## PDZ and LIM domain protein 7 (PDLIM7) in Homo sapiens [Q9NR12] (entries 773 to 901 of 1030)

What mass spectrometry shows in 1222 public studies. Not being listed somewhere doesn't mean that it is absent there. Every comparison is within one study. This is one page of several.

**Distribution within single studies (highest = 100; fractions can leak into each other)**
- fractions of HEK293T cells: REEP5-positive ER membrane vesicles 100, microsomes 23, whole 20
- fractions of aorta: heparin cation exchange peak 100, whole extract 64, anion exchange late peak 48

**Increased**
- CR-1-31-B (10 nM, 36 h) vs DMSO, in human A375 melanoma cells: 1.6× (n=4)
- actinomycin D + nutlin-3a vs untreated, in human A549 lung carcinoma cells (lysate): 9.4× (n=3)
- bleomycin (60 ug/mL, 72 h) vs DMSO control, in human A549 lung adenocarcinoma cells: 1.5× (n=5)
- cisplatin vs dimethylformamide vehicle, in human A549 lung carcinoma cells: 1.9× (n=5)
- doxycycline-induced EWSR1-FLI1 knockdown vs untreated, in human A673 Ewing sarcoma cells with doxycycline-inducible EWSR1-FLI1 shRNA: 1.9× (n=3)
- TGF-β1 (2 ng/ml, days 7-13) vs untreated, both at day 13, in primary human alveolar type 2 epithelial cells cultured in decellularized human lung slices (newly synthesized proteins): 8.5× (n=4)
- osteogenic induction for 14 days vs growth medium (day 0), mock control cells, in human ASC/TERT1 adipose-derived mesenchymal stem cells carrying an empty vector: 1.9× (n=3)
- osteogenic induction for 14 days vs growth medium (day 0), control shRNA cells, in human ASC/TERT1 adipose-derived mesenchymal stem cells carrying a control shRNA vector: 1.7× (n=3)
- EBV infection (4 days) vs uninfected, in primary B cells isolated from human peripheral blood and cultured: 1.8× (n=3)
- EBV infection (7 days) vs uninfected, in primary B cells isolated from human peripheral blood and cultured: 1.8× (n=3)
- activated platelet-rich plasma vs platelet-poor plasma, in blood plasma fractions of elderly patients after depletion of abundant proteins: 12× (n=32)
- paraquat (100 µM, 24 h) vs untreated, in primary human brain microvascular endothelial cells: 1.6× (n=3)
- BT-549 triple-negative breast cancer cells vs non-tumorigenic MCF-10A cells, in human BT-549 breast cancer cells vs human MCF-10A breast epithelial cells: 1.8× (n=9)
- RS-35d (20 µM, 24 h) vs DMSO vehicle, in human BxPC-3 pancreatic ductal adenocarcinoma cells: 2.8× (n=3)
- SARS-CoV-2 infection (24 h) vs mock, in human Calu-3 cells: 1.5× (n=3)
- colorectal cancer vs adenoma, in colorectal carcinoma tissue vs colorectal adenoma tissue: 1.9× (n=30)
- Plasmax vs DMEM culture medium, in human CRL-1620 brain cancer cells: 1.6× (n=3)
- embryoid bodies vs iPSCs, in embryoid bodies differentiated from human hi12 iPSCs vs human hi12 induced pluripotent stem cells: 1.7× (n=3)
- embryoid body differentiation vs undifferentiated stem cells, in embryoid bodies differentiated from human H9 embryonic stem cells vs human H9 embryonic stem cells: 1.3× (n=3)
- doxycycline-induced EWSR1-ERG knockdown vs untreated, in human EW-3 Ewing sarcoma cells with doxycycline-inducible EWSR1-ERG shRNA: 1.5× (n=3)
- neoplastic parenchyma vs histologically healthy acinar parenchyma, in microdissected parenchymal regions of pancreas from pancreatic ductal adenocarcinoma patients: 1.7× (n=9)
- invasive carcinoma vs FOXJ1-negative epithelium, in laser-microdissected epithelial cells from human fallopian tube lesions and high-grade serous carcinoma: 2.2× (n=6)
- YRDC knockdown vs control knockdown, both in high threonine medium, in human GSC456 glioblastoma stem cells: 1.3× (n=4)
- TGFB1 (10 ng/mL, 48 h) vs untreated, in human HCCLM3 hepatocellular carcinoma cells: 2.9× (n=3)
- MRPS31 knockout vs wild type, in human HEK293 cells: 2.4× (n=4)
- GTPBP8 knockout vs wild type, in mitochondria isolated from human HEK293 cells: 2.3× (n=3)
- COX6B1 knockout vs wild type, in human HEK293 cells: 1.6× (n=3)
- ATP5F1B knockout vs wild type, in human HEK293 cells: 4.8× (n=3)
- SDHA knockout vs control, in human HEK293 cells: 3.1× (n=3)
- hypoxia (1% O2, 1 week) vs normoxia (21% O2), in human HEK293 wild-type cells: 2.1× (n=3)
- MLN4924 (2 µM, 24 h) vs DMSO, in human HEK293T cells: 2.2× (n=3)
- sodium butyrate (0.5 mM, 5 days) vs undifferentiated, in human HL-60 clone 15 cells: 2.1× (n=4)
- sodium butyrate plus IL-5 (5 days) vs undifferentiated, in human HL-60 clone 15 cells: 2.3× (n=4)
- PRDX6 siRNA vs non-targeting siRNA, in senescent cells, in ionizing radiation-induced senescent human hTERT RPE-1 cells: 1.5× (n=8)
- induced hepatocytes vs iPSCs, both control, in induced hepatocytes differentiated from human iPSCs in culture vs human induced pluripotent stem cells: 2.1× (n=5)
- pro-fibrotic conditions (no bFGF, higher seeding density) vs control (bFGF), in decellularized extracellular matrix deposited by iPSC-derived cardiac fibroblasts: 3.9× (n=3)
- iPSC-derived endothelial cells (day 21) vs undifferentiated iPSCs, in human iPSC-derived endothelial cells vs human induced pluripotent stem cells: 16× (n=3)
- day 17 of differentiation vs day 0, in human induced pluripotent stem cells differentiated into keratinocytes in culture: 2.9× (n=5)
- passage 0 vs day 17 of differentiation, in human induced pluripotent stem cells differentiated into keratinocytes in culture: 2.2× (n=5)
- day 4 of differentiation vs day 0 iPSCs, in human Ff-I01 iPSCs differentiated into hepatocyte-like cells in 2D culture: 1.4× (n=2)
- chronic BRAF-inhibitor resistant vs parental, both DMSO-treated, in human K029A melanoma cells: 2.7× (n=3)
- MYLIP knockdown vs non-targeting control, in lysosomes isolated by Lyso-IP from human K562 CRISPRi cells (total lysosomal extract): 1.3× (n=3)
- imatinib-resistant ImR vs parental K562, both drug-free, in human K562 chronic myeloid leukemia cells and their imatinib-resistant derivative ImR: 1.5× (n=4)
- day 34 vs day 22 of differentiation, in kidney organoids differentiated from human induced pluripotent stem cells: 1.5× (n=3)
- TGF-β1 (72 h) vs untreated, in culture medium of human kidney PDGFRβ+ mesenchymal cells: 1.4× (n=3)
- lymphocyte-rich hepatocellular carcinoma vs adjacent normal tissue, in formalin-fixed paraffin-embedded liver tissue from patients with hepatocellular carcinoma: 1.9× (n=13)
- severe alcohol-related hepatitis vs healthy liver, in RIPA-soluble protein fraction of human liver tissue: 2× (n=11)
- idiopathic pulmonary fibrosis vs control, in lung tissue biopsies from adult patients: 1.7× (n=11)
- M1 macrophages vs monocytes, in monocyte-derived myeloid cells from healthy human blood donors vs monocytes from healthy human blood donors: 1.9× (n=3)
- M2 macrophages vs monocytes, in monocyte-derived myeloid cells from healthy human blood donors vs monocytes from healthy human blood donors: 2.3× (n=3)
- TGF-β1 (10 days) vs untreated, in human MCF10A cells: 4× (n=2)
- FGF2 (24 h) vs control, in human MCF-7 breast cancer cells: 1.6× (n=3)
- FGF4 (24 h) vs control, in human MCF-7 breast cancer cells: 1.6× (n=3)
- MDA-MB-231 triple-negative breast cancer cells vs non-tumorigenic MCF-10A cells, in human MDA-MB-231 breast cancer cells vs human MCF-10A breast epithelial cells: 1.8× (n=9)
- doxycycline-induced EWSR1-FLI1 knockdown vs untreated, in human MHH-ES-1 Ewing sarcoma cells with doxycycline-inducible EWSR1-FLI1 shRNA: 1.9× (n=3)
- M1 polarization (LPS + IFN-gamma) vs M2 polarization (IL-4 + IL-13), in in vitro polarized macrophages derived from blood monocytes of healthy donors: 4× (n=3)
- CAF-induced MDSC vs immature dendritic cells, in monocyte-derived myeloid cells from healthy human blood donors: 2.2× (n=3)
- TGF-beta (24 h) vs unstimulated, in human NCI-H1975 lung carcinoma cells: 2.1× (n=3)
- pancreatic ductal adenocarcinoma vs normal, in formalin-fixed paraffin-embedded pancreas tissue from people: 15× (n=9)
- PC3 prostate cancer cells vs benign RWPE-1 cells, both in MEM, in human PC3 prostate cancer cells vs human RWPE-1 benign prostate epithelial cells: 2× (n=3)
- 48 h after enzymatic dissociation vs undissociated monolayer, in human induced pluripotent stem cell-derived retinal pigment epithelium monolayers: 1.8× (n=3)
- CTCF degradation by IAA (48 h) vs untreated, in human SEM B-cell acute lymphoblastic leukemia cells carrying an auxin-inducible degron on CTCF: 1.4× (n=3)
- FT671 vs DMSO, undifferentiated, in human SH-SY5Y neuroblastoma cells: 1.6× (n=3)
- leiomyosarcoma vs undifferentiated pleomorphic sarcoma, in formalin-fixed paraffin-embedded soft tissue sarcoma tumours from patients: 5.5× (n=10)
- 4 days vs 0 min of differentiation, in human pluripotent stem cells differentiating into cerebral organoids: 1.5× (n=4)
- DOT1L inhibitor plus EZH2 inhibitor vs DMSO, in human SU-DHL-6 diffuse large B cell lymphoma cells: 1.5× (n=4)
- acidic pH 6.4 vs pH 7.4, both in hypoxia, in human SW1222 colorectal cancer cells: 1.7× (n=3)
- Sertoli cell only syndrome vs obstructive azoospermia with normal spermatogenesis, in formalin-fixed paraffin-embedded testis biopsies from men with azoospermia: 2× (n=9)
- 40 nM bis-HTE-dd-cGAMP for 18 h vs untreated, in human THP-1 monocytic cells: 2.1× (n=4)
- PMA-differentiated M0 macrophages vs undifferentiated THP-1 monocytes, in PMA-differentiated human THP-1 macrophages vs human THP-1 cells: 1.9× (n=3)
- temozolomide for 3 days vs untreated, in human U251 glioblastoma cells under continuous temozolomide treatment: 1.6× (n=5)
- temozolomide for 21 days vs untreated, in human U251 glioblastoma cells under continuous temozolomide treatment: 1.5× (n=5)
- DON plus prostratin vs untreated, in human U937 promonocytic cells: 1.3× (n=3)
- aging vs control, in human WI-38 fibroblast cells: 1.7×

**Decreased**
- 22Rv1 prostate cancer cells vs benign RWPE-1 cells, both in MEM, in human 22Rv1 prostate cancer cells vs human RWPE-1 benign prostate epithelial cells: 3.6× (n=3)
- adrenocortical tumour vs normal adrenal tissue, in adrenal gland tissue from children: 3.4× (n=32)
- Y-39983 ROCK inhibitor (1 µM, 48 h) vs vehicle control, in human ARPE-19 retinal pigment epithelial cells: 1.7× (n=3)
- SARS-CoV-2 infection vs mock, in primary human brain astrocytes cultured from healthy cortical tissue: 2× (n=3)
- HIV-1 and SARS-CoV-2 co-infection vs mock, in primary human brain astrocytes cultured from healthy cortical tissue: 2.5× (n=3)
- chronic granulomatous disease vs healthy, in purified blood neutrophil granulocytes from humans: 1.6× (n=5)
- adipogenic differentiation (14 days) vs undifferentiated, in human bone marrow-derived mesenchymal stromal cells expanded in culture: 2.7× (n=5)
- day 25 vs day 0 of differentiation, in human cerebral organoids derived from stem cells: 1.8× (n=4)
- day 43 vs day 0 of differentiation, in human cerebral organoids derived from stem cells: 1.9× (n=4)
- day 70 vs day 0 of differentiation, in human cerebral organoids derived from stem cells: 2.1× (n=4)
- day 120 vs day 0 of differentiation, in human cerebral organoids derived from stem cells: 2.3× (n=4)
- KIF3A knockdown vs control siRNA, in human CHLA-266 atypical teratoid/rhabdoid tumor cells: 1.7× (n=4)
- primary colorectal cancer tumour vs normal colon tissue, in formalin-fixed paraffin-embedded tissue from colorectal cancer patients: 2× (n=16)
- colorectal cancer tumor vs adjacent normal tissue, in colon tissue from colorectal cancer patients: 2× (n=45)
- cortical organoids (IDMA medium) vs undifferentiated iPSCs, in 10-week cortical organoids differentiated from human induced pluripotent stem cells vs human induced pluripotent stem cells (UCLiOO017-A-1 line): quantified only in iPSC (n=3)
- FBL knockdown vs scrambled control, 96 h, in cultured human cells: 1.4× (n=3)
- conversion into adipocyte-like cells vs non-converted fibroblasts, in normal human dermal fibroblasts cultured in vitro: 1.8× (n=6)
- 14 days of differentiation (PBS) vs undifferentiated, in human neural stem cells differentiated in culture for 14 days vs human neural stem cells in culture: 6.4× (n=3)
- 30 days of differentiation vs undifferentiated stem cells, in human neocortex-derived neuroepithelial stem cell cultures: 16× (n=3)
- 60 days of differentiation vs undifferentiated stem cells, in human neocortex-derived neuroepithelial stem cell cultures: 26× (n=3)
- 90 days of differentiation vs undifferentiated stem cells, in human neocortex-derived neuroepithelial stem cell cultures: 28× (n=3)
- 120 days of differentiation vs undifferentiated stem cells, in human neocortex-derived neuroepithelial stem cell cultures: 13× (n=2)
- rosiglitazone vs solvent control, in adipocytes differentiated in culture from stromal vascular fraction cells of human subcutaneous adipose tissue: 2.9× (n=7)
- BRG1 knockout after 8 months vs early time point, in human HCT116 colorectal cancer cells: 1.3× (n=2)
- chronic heat stress 39 °C for 1 day vs 37 °C, wild type, in human HEK293T cells: 2.1× (n=3)
- chronic heat stress 39 °C for 4 days vs 37 °C, wild type, in human HEK293T cells: 1.7× (n=3)
- chronic heat stress 39 °C for 4 days vs 37 °C, Hsp90β knockout, in human HEK293T cells: 1.5× (n=3)
- MG132 vs DMSO in complete medium, in human HEK293T cells: 1.6× (n=4)
- testosterone, follistatin and myokine cocktail combined vs untreated, in human embryonic stem cell-derived skeletal muscle myotubes (GENEA016 line) differentiated in culture: 1.5× (n=3)
- HCMV infection (48 h) vs mock, in wild-type cells, in human HFF-1 foreskin fibroblasts: 1.7× (n=4)
- HCMV infection (72 h) vs mock, in wild-type cells, in human HFF-1 foreskin fibroblasts: 2.4× (n=4)
- HCMV infection (72 h) vs mock, in ZAP knockout cells, in human HFF-1 foreskin fibroblasts: 2.2× (n=4)
- Ngn2-induced neurons (18 days) vs hiPSCs, in human hiPSC-derived Ngn2-induced neurons vs human hiPSCs: 9.8× (n=2)
- day 6 vs day 0 of neuronal differentiation, in H9 human embryonic stem cells differentiating into induced neurons by NGN2 induction: 1.9× (n=2)
- day 8 vs day 0 of neuronal differentiation, in H9 human embryonic stem cells differentiating into induced neurons by NGN2 induction: 3× (n=2)
- day 10 vs day 0 of neuronal differentiation, in H9 human embryonic stem cells differentiating into induced neurons by NGN2 induction: 5.1× (n=2)
- day 12 vs day 0 of neuronal differentiation, in H9 human embryonic stem cells differentiating into induced neurons by NGN2 induction: 7.4× (n=2)
- 9 days of differentiation vs undifferentiated iPSCs, in human iPSC-derived NGN2-induced glial-free excitatory neurons (igNeurons) differentiated from iPSCs: 21× (n=3)
- day 40 neurons vs undifferentiated iPSCs, in human iPSC-derived NGN2-induced glial-free excitatory neurons (igNeurons) differentiated from iPSCs: quantified only in iPSC day 0 (n=3)
- day 7 of neuronal induction vs undifferentiated iPSCs, in human iPSC-derived cells carrying doxycycline-inducible NGN2, cultured feeder-free: 16× (n=3)
- day 14 of neuronal induction vs undifferentiated iPSCs, in human iPSC-derived cells carrying doxycycline-inducible NGN2, cultured feeder-free: 8.2× (n=3)
- iPSC 201B7 vs parental dermal fibroblasts, in human induced pluripotent stem cells 201B7 vs human dermal fibroblasts HDF1388 in culture: 14× (n=3)
- aneurysm tissue without thrombus vs control aorta, in infrarenal abdominal aorta tissue from human adults: 7× (n=5)
- day 3 of neuronal differentiation vs undifferentiated iPSCs, in human KOLF2.1J iPSCs differentiated into neurons in culture: 3× (n=5)
- day 7 of neuronal differentiation vs undifferentiated iPSCs, in human KOLF2.1J iPSCs differentiated into neurons in culture: 63× (n=5)
- day 10 of neuronal differentiation vs undifferentiated iPSCs, in human KOLF2.1J iPSCs differentiated into neurons in culture: 36× (n=5)
- day 14 of neuronal differentiation vs undifferentiated iPSCs, in human KOLF2.1J iPSCs differentiated into neurons in culture: 68× (n=5)
- day 3 vs day 0 of doxycycline-induced NGN3 differentiation, in human NGN3-inducible iPSC-derived neurons (NGN3m line) differentiated in culture: 2.2× (n=3)
- day 5 vs day 0 of doxycycline-induced NGN3 differentiation, in human NGN3-inducible iPSC-derived neurons (NGN3m line) differentiated in culture: 4× (n=3)
- day 5 vs day 3 of doxycycline-induced NGN3 differentiation, in human NGN3-inducible iPSC-derived neurons (NGN3m line) differentiated in culture: 1.8× (n=3)
- differentiation day 2 (48 h) vs proliferating myoblasts (day -1), in immortalized human KM155C25 skeletal muscle satellite cells: 1.4× (n=3)
- differentiation day 3 (72 h) vs proliferating myoblasts (day -1), in immortalized human KM155C25 skeletal muscle satellite cells: 1.6× (n=3)
- differentiation day 4 (96 h) vs proliferating myoblasts (day -1), in immortalized human KM155C25 skeletal muscle satellite cells: 1.6× (n=3)